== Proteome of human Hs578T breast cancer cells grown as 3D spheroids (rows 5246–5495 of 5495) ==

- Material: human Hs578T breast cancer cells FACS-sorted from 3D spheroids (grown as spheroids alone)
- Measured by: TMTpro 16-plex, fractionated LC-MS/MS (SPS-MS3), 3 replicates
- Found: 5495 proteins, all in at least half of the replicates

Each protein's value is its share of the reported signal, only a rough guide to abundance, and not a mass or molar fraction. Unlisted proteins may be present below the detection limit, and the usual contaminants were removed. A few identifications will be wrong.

rank	gene name	protein name	amount (ppm)	detected in
5246	TMEM230	Transmembrane protein 230	5.5	2/3
5247	KLHL26	Kelch-like protein 26	5.5	2/3
5248	PPFIA3	Liprin-alpha-3	5.5	2/3
5249	ZDHHC20	Palmitoyltransferase ZDHHC20	5.5	2/3
5250	MLST8	Target of rapamycin complex subunit LST8	5.5	3/3
5251	TTC14	Tetratricopeptide repeat protein 14	5.5	2/3
5252	ESPL1	Separin	5.5	2/3
5253	CDKN1A	Cyclin-dependent kinase inhibitor 1	5.5	2/3
5254	PIGK	GPI-anchor transamidase	5.5	2/3
5255	TASP1	Threonine aspartase 1	5.4	3/3
5256	ARHGEF10L	Rho guanine nucleotide exchange factor 10-like protein	5.4	2/3
5257	GORAB	RAB6-interacting golgin	5.4	2/3
5258	KLHL42	Kelch-like protein 42	5.4	2/3
5259	ALKBH3	Alpha-ketoglutarate-dependent dioxygenase alkB homolog 3	5.4	2/3
5260	R3HCC1L	Coiled-coil domain-containing protein R3HCC1L	5.4	2/3
5261	ZNG1A	Zinc-regulated GTPase metalloprotein activator 1A	5.4	2/3
5262	ATG4C	Cysteine protease ATG4C	5.4	2/3
5263	PISD	Phosphatidylserine decarboxylase proenzyme, mitochondrial	5.4	2/3
5264	WNK3	Serine/threonine-protein kinase WNK3	5.4	2/3
5265	CCDC88B	Coiled-coil domain-containing protein 88B	5.4	2/3
5266	TCIRG1	V-type proton ATPase 116 kDa subunit a 3	5.4	2/3
5267	SLFN11	Schlafen family member 11	5.4	2/3
5268	MAFF	Transcription factor MafF	5.4	2/3
5269	RTKN	Rhotekin	5.4	3/3
5270	PHAF1	Phagosome assembly factor 1	5.4	2/3
5271	MED29	Mediator of RNA polymerase II transcription subunit 29	5.4	2/3
5272	LIN52	Protein lin-52 homolog	5.4	2/3
5273	CASZ1	Zinc finger protein castor homolog 1	5.3	2/3
5274	PPP1R37	Protein phosphatase 1 regulatory subunit 37	5.3	2/3
5275	STYX	Serine/threonine/tyrosine-interacting protein	5.3	2/3
5276	PCDHB13	Protocadherin beta-13	5.3	2/3
5277	CFAP410	Cilia- and flagella-associated protein 410	5.3	2/3
5278	RILP	Rab-interacting lysosomal protein	5.3	2/3
5279	FAM177A1	Protein FAM177A1	5.3	2/3
5280	FBLIM1	Filamin-binding LIM protein 1	5.3	2/3
5281	KCTD14	BTB/POZ domain-containing protein KCTD14	5.3	2/3
5282	RIT1	GTP-binding protein Rit1	5.3	2/3
5283	BCL7B	B-cell CLL/lymphoma 7 protein family member B	5.3	2/3
5284	CPNE8	Copine-8	5.3	2/3
5285	PDE2A	cGMP-dependent 3',5'-cyclic phosphodiesterase	5.2	2/3
5286	TRAF6	TNF receptor-associated factor 6	5.2	2/3
5287	AMMECR1L	AMMECR1-like protein	5.2	2/3
5288	MAOB	Amine oxidase [flavin-containing] B	5.2	2/3
5289	GOSR2	Golgi SNAP receptor complex member 2	5.2	3/3
5290	DTX3	Probable E3 ubiquitin-protein ligase DTX3	5.2	2/3
5291	GAB2	GRB2-associated-binding protein 2	5.2	2/3
5292	FGFR1	Fibroblast growth factor receptor 1	5.2	2/3
5293	SDCCAG8	Serologically defined colon cancer antigen 8	5.2	2/3
5294	E2F3	Transcription factor E2F3	5.2	2/3
5295	CEBPB	CCAAT/enhancer-binding protein beta	5.2	2/3
5296	ARMCX5	Armadillo repeat-containing X-linked protein 5	5.2	2/3
5297	MAP3K5	Mitogen-activated protein kinase kinase kinase 5	5.2	2/3
5298	CDC26	Anaphase-promoting complex subunit CDC26	5.2	2/3
5299	MBD1	Methyl-CpG-binding domain protein 1	5.2	2/3
5300	AURKAIP1	Small ribosomal subunit protein mS38	5.2	2/3
5301	LIAS	Lipoyl synthase, mitochondrial	5.2	2/3
5302	SEC11A	Signal peptidase complex catalytic subunit SEC11A	5.2	2/3
5303	BACH1	Transcription regulator protein BACH1	5.1	3/3
5304	GPRC5B	G-protein coupled receptor family C group 5 member B	5.1	2/3
5305	RAPGEF5	Rap guanine nucleotide exchange factor 5	5.1	2/3
5306	COPRS	Coordinator of PRMT5 and differentiation stimulator	5.1	2/3
5307	ENDOV	Endonuclease V	5.1	2/3
5308	RMI1	RecQ-mediated genome instability protein 1	5.1	2/3
5309	SNAPC4	snRNA-activating protein complex subunit 4	5.1	2/3
5310	AMPD3	AMP deaminase 3	5.1	2/3
5311	FPGS	Folylpolyglutamate synthase, mitochondrial	5.1	2/3
5312	ATP8B1	Phospholipid-transporting ATPase IC	5.1	2/3
5313	BTBD10	BTB/POZ domain-containing protein 10	5.1	2/3
5314	DENND11	DENN domain-containing protein 11	5.1	2/3
5315	ERGIC3	Endoplasmic reticulum-Golgi intermediate compartment protein 3	5.1	2/3
5316	TMEM102	Transmembrane protein 102	5.1	2/3
5317	LCN6	Epididymal-specific lipocalin-6	5.1	2/3
5318	DHRS7	Dehydrogenase/reductase SDR family member 7	5	2/3
5319	KCNAB2	Voltage-gated potassium channel subunit beta-2	5	2/3
5320	COMMD10	COMM domain-containing protein 10	5	3/3
5321	NKAPD1	Uncharacterized protein NKAPD1	5	2/3
5322	RAB28	Ras-related protein Rab-28	5	2/3
5323	TTLL5	Tubulin polyglutamylase TTLL5	5	2/3
5324	TRIM41	E3 ubiquitin-protein ligase TRIM41	5	2/3
5325	RUSC1	AP-4 complex accessory subunit RUSC1	5	2/3
5326	TXNL4A	Thioredoxin-like protein 4A	5	2/3
5327	DCAF10	DDB1- and CUL4-associated factor 10	5	3/3
5328	RNASEL	2-5A-dependent ribonuclease	5	2/3
5329	TAF6L	TAF6-like RNA polymerase II p300/CBP-associated factor-associated factor 65 kDa subunit 6L	5	2/3
5330	EFR3A	Protein EFR3 homolog A	4.9	2/3
5331	ZSWIM8	Zinc finger SWIM domain-containing protein 8	4.9	2/3
5332	PAGR1	PAXIP1-associated glutamate-rich protein 1	4.9	3/3
5333	NAV2	Neuron navigator 2	4.9	2/3
5334	SPATA2	Spermatogenesis-associated protein 2	4.9	2/3
5335	RPAP2	Putative RNA polymerase II subunit B1 CTD phosphatase RPAP2	4.9	2/3
5336	TFE3	Transcription factor E3	4.9	2/3
5337	FAM174B	Membrane protein FAM174B	4.9	2/3
5338	TCEAL1	Transcription elongation factor A protein-like 1	4.9	2/3
5339	VPS26C	Vacuolar protein sorting-associated protein 26C	4.9	2/3
5340	PITPNC1	Cytoplasmic phosphatidylinositol transfer protein 1	4.9	2/3
5341	MTHFSD	Methenyltetrahydrofolate synthase domain-containing protein	4.9	3/3
5342	MBLAC2	Acyl-coenzyme A thioesterase MBLAC2	4.8	2/3
5343	TOR2A	Torsin-2A	4.8	2/3
5344	NMRK1	Nicotinamide riboside kinase 1	4.8	3/3
5345	MAPKAP1	Target of rapamycin complex 2 subunit MAPKAP1	4.8	2/3
5346	SMCR8	Guanine nucleotide exchange protein SMCR8	4.8	2/3
5347	CBFA2T2	Protein CBFA2T2	4.8	2/3
5348	TRAF4	TNF receptor-associated factor 4	4.8	2/3
5349	GUF1	Translation factor GUF1, mitochondrial	4.8	2/3
5350	WDR20	WD repeat-containing protein 20	4.8	2/3
5351	TIMM22	Mitochondrial import inner membrane translocase subunit Tim22	4.8	2/3
5352	SLC17A5	Sialin	4.7	2/3
5353	ARHGAP24	Rho GTPase-activating protein 24	4.7	2/3
5354	DCAF15	DDB1- and CUL4-associated factor 15	4.7	2/3
5355	IRS2	Insulin receptor substrate 2	4.7	2/3
5356	ADAM17	Disintegrin and metalloproteinase domain-containing protein 17	4.7	2/3
5357	GPRIN1	G protein-regulated inducer of neurite outgrowth 1	4.7	2/3
5358	PICK1	PRKCA-binding protein	4.7	2/3
5359	DENND4A	C-myc promoter-binding protein	4.7	2/3
5360	FBXL19	F-box/LRR-repeat protein 19	4.7	2/3
5361	TMEM268	Transmembrane protein 268	4.7	2/3
5362	SEPSECS	O-phosphoseryl-tRNA(Sec) selenium transferase	4.7	2/3
5363	TNRC18	Trinucleotide repeat-containing gene 18 protein	4.6	2/3
5364	ANKRD35	Ankyrin repeat domain-containing protein 35	4.6	2/3
5365	BRMS1	Breast cancer metastasis-suppressor 1	4.6	3/3
5366	SMPD4	Sphingomyelin phosphodiesterase 4	4.6	2/3
5367	BLOC1S5	Biogenesis of lysosome-related organelles complex 1 subunit 5	4.6	2/3
5368	TDRP	Testis development-related protein	4.6	2/3
5369	ESRRA	Steroid hormone receptor ERR1	4.6	2/3
5370	ARFRP1	ADP-ribosylation factor-related protein 1	4.6	2/3
5371	FBXO46	F-box only protein 46	4.6	2/3
5372	POLR2K	DNA-directed RNA polymerases I, II, and III subunit RPABC4	4.5	2/3
5373	INTS12	Integrator complex subunit 12	4.5	3/3
5374	CSNK1G3	Casein kinase I isoform gamma-3	4.5	2/3
5375	SIAH2	E3 ubiquitin-protein ligase SIAH2	4.5	2/3
5376	STK11	Serine/threonine-protein kinase STK11	4.5	2/3
5377	BRD9	Bromodomain-containing protein 9	4.5	3/3
5378	ARHGAP44	Rho GTPase-activating protein 44	4.4	2/3
5379	ANGEL1	Protein angel homolog 1	4.4	2/3
5380	L3MBTL2	Lethal(3)malignant brain tumor-like protein 2	4.4	2/3
5381	BCL2L11	Bcl-2-like protein 11	4.4	2/3
5382	CELSR1	Cadherin EGF LAG seven-pass G-type receptor 1	4.4	2/3
5383	POLR2I	DNA-directed RNA polymerase II subunit RPB9	4.4	3/3
5384	ABCB6	ATP-binding cassette sub-family B member 6	4.4	3/3
5385	LAMTOR5	Ragulator complex protein LAMTOR5	4.4	2/3
5386	PHKA1	Phosphorylase b kinase regulatory subunit alpha, skeletal muscle isoform	4.3	2/3
5387	BCL9	B-cell CLL/lymphoma 9 protein	4.3	2/3
5388	VRK3	Serine/threonine-protein kinase VRK3	4.3	2/3
5389	IFFO2	Intermediate filament family orphan 2	4.3	2/3
5390	TDRD6	Tudor domain-containing protein 6	4.3	2/3
5391	INPP4A	Inositol polyphosphate-4-phosphatase type I A	4.3	2/3
5392	PLEK2	Pleckstrin-2	4.3	2/3
5393	TRAPPC2	Trafficking protein particle complex subunit 2	4.3	2/3
5394	CDK18	Cyclin-dependent kinase 18	4.3	2/3
5395	GON4L	GON-4-like protein	4.3	2/3
5396	RAB3IP	Rab-3A-interacting protein	4.2	2/3
5397	PRSS8	Prostasin	4.2	2/3
5398	LNX1	E3 ubiquitin-protein ligase LNX	4.2	2/3
5399	LRP10	Low-density lipoprotein receptor-related protein 10	4.2	2/3
5400	MAP2K7	Dual specificity mitogen-activated protein kinase kinase 7	4.2	2/3
5401	ANXA13	Annexin A13	4.2	2/3
5402	THNSL2	Threonine synthase-like 2	4.2	2/3
5403	FKBP11	Peptidyl-prolyl cis-trans isomerase FKBP11	4.2	2/3
5404	SHPK	Sedoheptulokinase	4.1	3/3
5405	EFCAB5	EF-hand calcium-binding domain-containing protein 5	4.1	2/3
5406	PDSS2	All trans-polyprenyl-diphosphate synthase PDSS2	4.1	2/3
5407	ACOT11	Acyl-coenzyme A thioesterase 11	4.1	2/3
5408	HM13	Signal peptide peptidase	4.1	2/3
5409	ABTB2	Ankyrin repeat and BTB/POZ domain-containing protein 2	4.1	2/3
5410	SMAGP	Small cell adhesion glycoprotein	4	2/3
5411	GANC	Neutral alpha-glucosidase C	4	2/3
5412	STX1A	Syntaxin-1A	4	2/3
5413	KDM6A	Lysine-specific demethylase 6A	4	3/3
5414	NDUFAF6	NADH dehydrogenase (ubiquinone) complex I, assembly factor 6	4	2/3
5415	NUBPL	Iron-sulfur cluster transfer protein NUBPL	3.9	2/3
5416	MSL1	Male-specific lethal 1 homolog	3.9	2/3
5417	PHF13	PHD finger protein 13	3.9	2/3
5418	LCN2	Neutrophil gelatinase-associated lipocalin	3.9	2/3
5419	CEPT1	Choline/ethanolaminephosphotransferase 1	3.9	2/3
5420	DNAJC11	DnaJ homolog subfamily C member 11	3.9	2/3
5421	MMGT1	ER membrane protein complex subunit 5	3.9	2/3
5422	ELK1	ETS domain-containing protein Elk-1	3.9	2/3
5423	RASSF4	Ras association domain-containing protein 4	3.8	2/3
5424	MGST2	Microsomal glutathione S-transferase 2	3.8	2/3
5425	SLC35C1	GDP-fucose transporter 1	3.8	2/3
5426	SLC38A1	Sodium-coupled neutral amino acid symporter 1	3.8	2/3
5427	PRSS23	Serine protease 23	3.8	2/3
5428	PHETA1	Sesquipedalian-1	3.8	2/3
5429	PSAP	Prosaposin	3.7	3/3
5430	ST6GALNAC2	Alpha-N-acetylgalactosaminide alpha-2,6-sialyltransferase 2	3.6	3/3
5431	CRACR2A	EF-hand calcium-binding domain-containing protein 4B	3.6	2/3
5432	GGT5	Glutathione hydrolase 5 proenzyme	3.6	2/3
5433	FAM234A	Protein FAM234A	3.6	2/3
5434	CLDN3	Claudin-3	3.6	2/3
5435	GPATCH2	G patch domain-containing protein 2	3.5	2/3
5436	NUDT6	Nucleoside diphosphate-linked moiety X motif 6	3.5	2/3
5437	PGGHG	Protein-glucosylgalactosylhydroxylysine glucosidase	3.5	2/3
5438	DDC	Aromatic-L-amino-acid decarboxylase	3.5	2/3
5439	ZNF143	Zinc finger protein 143	3.5	2/3
5440	PACS2	Phosphofurin acidic cluster sorting protein 2	3.5	3/3
5441	PRELID3B	PRELI domain containing protein 3B	3.5	2/3
5442	ATP11C	Phospholipid-transporting ATPase IG	3.4	2/3
5443	AGTPBP1	Cytosolic carboxypeptidase 1	3.4	2/3
5444	CPM	Carboxypeptidase M	3.4	2/3
5445	FOXP4	Forkhead box protein P4	3.4	2/3
5446	HYCC2	Hyccin 2	3.4	2/3
5447	CRYBA4	Beta-crystallin A4	3.4	2/3
5448	PPM1E	Protein phosphatase 1E	3.4	2/3
5449	COBL	Protein cordon-bleu	3.3	2/3
5450	PRKX	cAMP-dependent protein kinase catalytic subunit PRKX	3.3	2/3
5451	MLX	Max-like protein X	3.3	2/3
5452	TEC	Tyrosine-protein kinase Tec	3.3	2/3
5453	GFOD2	Glucose-fructose oxidoreductase domain-containing protein 2	3.3	2/3
5454	MAN2A2	Alpha-mannosidase 2x	3.3	2/3
5455	MRPL27	Large ribosomal subunit protein bL27m	3.3	2/3
5456	CORO1A	Coronin-1A	3.2	2/3
5457	CAPN9	Calpain-9	3.2	2/3
5458	DUSP4	Dual specificity protein phosphatase 4	3.2	3/3
5459	SDC2	Syndecan-2	3.2	2/3
5460	LGALSL	Galectin-related protein	3.1	2/3
5461	ADGRG6	Adhesion G-protein coupled receptor G6	3.1	2/3
5462	KLHL20	Kelch-like protein 20	3.1	2/3
5463	ZNF784	Zinc finger protein 784	3.1	2/3
5464	BST2	Bone marrow stromal antigen 2	3.1	2/3
5465	DYRK1B	Dual specificity tyrosine-phosphorylation-regulated kinase 1B	3.1	2/3
5466	PTRH2	Peptidyl-tRNA hydrolase 2, mitochondrial	3	2/3
5467	POLD4	DNA polymerase delta subunit 4	3	2/3
5468	TUSC2	Tumor suppressor candidate 2	3	2/3
5469	GBA2	Non-lysosomal glucosylceramidase	3	2/3
5470	SIX3	Homeobox protein SIX3	2.9	2/3
5471	FAM136A	Protein FAM136A	2.9	2/3
5472	SYT7	Synaptotagmin-7	2.9	2/3
5473	CEP95	Centrosomal protein of 95 kDa	2.9	2/3
5474	BAG4	BAG family molecular chaperone regulator 4	2.9	2/3
5475	SLC16A3	Monocarboxylate transporter 4	2.8	3/3
5476	STRADA	STE20-related kinase adapter protein alpha	2.8	2/3
5477	VPS35L	VPS35 endosomal protein-sorting factor-like	2.8	2/3
5478	RHOT2	Mitochondrial Rho GTPase 2	2.8	2/3
5479	FXYD3	FXYD domain-containing ion transport regulator 3	2.6	2/3
5480	TTC7A	Tetratricopeptide repeat protein 7A	2.6	2/3
5481	ESPN	Espin	2.6	2/3
5482	LPL	Lipoprotein lipase	2.6	2/3
5483	DTWD1	tRNA-uridine aminocarboxypropyltransferase 1	2.5	2/3
5484	ARRDC1	Arrestin domain-containing protein 1	2.5	2/3
5485	EOLA2	Protein EOLA2	2.5	2/3
5486	PUSL1	tRNA pseudouridine synthase-like 1	2.3	2/3
5487	RAP1GAP2	Rap1 GTPase-activating protein 2	2.3	2/3
5488	FADS2	Acyl-CoA 6-desaturase	2.3	2/3
5489	LAPTM5	Lysosomal-associated transmembrane protein 5	2.3	2/3
5490	THEM6	Protein THEM6	2.1	2/3
5491	MBNL3	Muscleblind-like protein 3	2.1	2/3
5492	KLHL25	Kelch-like protein 25	1.9	2/3
5493	CCDC120	Coiled-coil domain-containing protein 120	1.7	2/3
5494	SPDEF	SAM pointed domain-containing Ets transcription factor	1.6	2/3
5495	STAP2	Signal-transducing adaptor protein 2	1.5	2/3